== A0A0D9S744 Nuclear factor I A, Chlorocebus sabaeus ==

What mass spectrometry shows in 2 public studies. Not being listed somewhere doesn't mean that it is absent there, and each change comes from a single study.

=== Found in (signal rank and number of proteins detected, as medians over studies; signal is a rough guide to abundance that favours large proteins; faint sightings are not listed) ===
  COS-7 cells [no. 3200 of 7900 (1 study)]
  Vero E6 cells [no. 3700 of 6100 (1 study)]
  Vero E6 cells (Chlorocebus sabaeus with Severe acute respiratory syndrome coronavirus 2) [no. 4000 of 6100 (1 study)]